## Sarkosyl-insoluble proteins from prefrontal cortex grey matter of a neurologically normal human brain (rows 1–241 of 2658)

Grey matter from the prefrontal cortex of an aged, neurologically normal person was extracted with the detergent sarkosyl, which keeps aggregated and filamentous proteins in the pellet. The pellet was treated with hexafluoroisopropanol to break up amyloid filaments, digested with chymotrypsin and analysed by mass spectrometry. This sample served as the non-disease reference in a study that found filaments of TAF15, a relative of FUS, in frontotemporal lobar degeneration that had previously been attributed to FUS.

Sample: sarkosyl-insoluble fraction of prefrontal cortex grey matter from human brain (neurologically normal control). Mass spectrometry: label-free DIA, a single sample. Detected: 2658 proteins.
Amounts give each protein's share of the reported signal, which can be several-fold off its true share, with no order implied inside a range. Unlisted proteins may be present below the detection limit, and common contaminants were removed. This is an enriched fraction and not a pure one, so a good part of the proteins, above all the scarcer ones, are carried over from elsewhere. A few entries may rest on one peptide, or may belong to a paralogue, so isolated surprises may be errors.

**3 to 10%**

- CAMK2A
- FTH1
- FTL

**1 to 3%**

- CAMK2B
- CKB
- HNRNPA2B1
- INA
- NEFL
- NEFM
- PRKACB
- TUBA1A
- TUBA4A
- TUFM

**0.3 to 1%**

- ACP7
- ACTB
- ATP5F1A
- BNIP3L/BNIP3
- CAMK2D
- CNP
- CNRIP1
- DLG4
- GLS
- GNB1
- GNB2
- HAPLN2
- HNRNPA3
- HNRNPC
- HNRNPD
- HNRNPH2
- OXCT1
- PPIA
- PRKCG
- PRKG2/PRKG1
- PURA
- STXBP1
- SUCLG1
- SYN1
- THY1
- TMEM106B
- TUBA4B
- TUBB
- TUBB4A
- YWHAG
- YWHAZ

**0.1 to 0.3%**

- ABR
- ACO2
- ACOT8
- ACSF3
- ALDH6A1
- ANK2
- ATP5F1B
- BSN
- CAMK2G
- CFL1
- CRYAB
- DLD
- DLGAP3
- DNM1
- DPYSL2
- EEF1A1/EEF1A1P5
- EEF1A2
- EIF4A2
- EIF4H
- EPB41L1
- EPB41L3
- FBXO2
- FLOT1
- FSCN1
- GABRA1
- GAPDH
- GFAP
- GNAO1
- GSTK1
- H4C1
- HNRNPA1
- HNRNPH3
- HNRNPK
- HNRNPM
- HNRNPU
- HSD17B4
- HSP90AA1
- HSPA12A
- HSPA8
- IDH2
- IDH3G
- KIF15
- LONP1
- MATR3
- MGST3
- MPP2
- MT-CO1
- MVP
- MYH14
- NDUFA10
- NEFH
- NKRF
- NNT
- NONO
- NSF
- OGDH
- OGDHL
- PC
- PCLO
- PDK3
- PFN2
- PGAM1
- PHYHIP
- PKNOX1/PKNOX2
- PLP1
- PRKCB
- PSD3
- PTGES3
- RAB1B
- RAB3D
- RAB44/CRACR2A
- RAC1
- RAN
- SEPTIN5
- SRCIN1
- SUCLA2
- SYNGR3
- TRPC3/TRPC7
- UCHL1
- VDAC1
- VDAC3
- VTA1
- WDR1
- XRCC5
- YWHAB
- ZNF814

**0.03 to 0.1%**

- ABCB7
- AFG3L2
- AK4
- ANK3
- AP2M1
- ARF4
- ARF6
- ARHGDIA
- ATAD3A
- ATP1B1
- ATP5MC1/ATP5MC3/ATP5MC2
- ATP5MF
- B4GALT4
- BAZ1B
- BPHL
- CAMKV
- CDK5
- CELF1
- CORO1A
- COX7A2L
- COX7B
- CSDE1
- CTNND2
- CTSD
- DDX1
- DGLUCY
- DHX9
- DLG3
- DPYSL4
- FARSA
- FLOT2
- FTMT
- G6PC3
- GATD3
- GDI1
- GPSM1
- GRPEL1
- GUK1
- HADHB
- HNRNPA0
- HNRNPDL
- HNRNPH1
- HNRNPR
- HNRNPUL2
- HSP90AB1
- HSPA9
- IARS2
- IQSEC2
- KBTBD11
- LARS2
- MAPRE2
- MBP
- MEI1
- MINK1
- MT-ATP6
- MYADM
- MYEF2
- NDUFA6
- NDUFB5
- NDUFS1
- NFS1
- NIPSNAP1
- NOVA2
- P4HA3
- PAFAH1B1
- PALM
- PCBP2
- PCDHAC1
- PDXK
- PHACTR1
- PIP5K1C
- PPIE
- PRDX1
- PRKCA
- PRKCE
- PSPC1
- PTBP2
- RAB2A
- RAB3A
- RAB5B
- RAB6A
- RALYL
- RAP1A
- RAP2A
- RBM14
- RBMX
- RPS26
- RPS27A
- RPS9
- S100A9
- SARS2
- SCP2
- SDR39U1
- SFPQ
- SLC12A5
- SNAP25
- SNX3
- SYN2
- SYNGAP1
- SYP
- TRAP1
- TRAPPC9
- TSFM
- TUBB2A
- TUBB3
- UQCRC2
- UQCRFS1
- VDAC2
- WDR37
- XRCC6
- YWHAH

This is a detergent-insoluble fraction, not whole tissue, so its top ranks favour aggregation-prone and cytoskeletal proteins such as CaMKII subunits, ferritin chains, tubulins, neurofilaments, alpha-internexin and RNA-binding hnRNPs. TMEM106B ranks high, in line with the known build-up of TMEM106B filaments in the brains of older people without neurological disease.